Sus scrofa Phospholipid-transporting ATPase (ATP9A)

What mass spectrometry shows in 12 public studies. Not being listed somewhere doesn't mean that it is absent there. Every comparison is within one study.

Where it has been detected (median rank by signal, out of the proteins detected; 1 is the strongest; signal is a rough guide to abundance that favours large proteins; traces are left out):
* anterior pituitary cells; rank 1300 of 6400 (1 study)
* liver; rank 1100 of 1900 (1 study)
* caudate nucleus; rank 1900 of 5100 (1 study)
* granulosa cells; rank 1800 of 3700 (2 studies, 1200 to 2400)
* ileum; rank 2200 of 3300 (1 study)
* pancreas; rank 3100 of 6500 (2 studies, 2900 to 3400)
* proximal colon; rank 2300 of 3500 (1 study)
* cerebral cortex; rank 2900 of 4600 (1 study)
* lung; rank 3800 of 6100 (1 study)
* pancreatic ductal organoids; rank 4400 of 8300 (1 study)

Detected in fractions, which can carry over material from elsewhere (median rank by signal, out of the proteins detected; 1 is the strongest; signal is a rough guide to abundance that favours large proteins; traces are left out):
* gastric parietal cells, tubulovesicles; rank 670 of 2400 (1 study)

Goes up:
* backfat of Ningxiang barrow pigs | 360 days vs 60 days of age | 1.3× (n=3)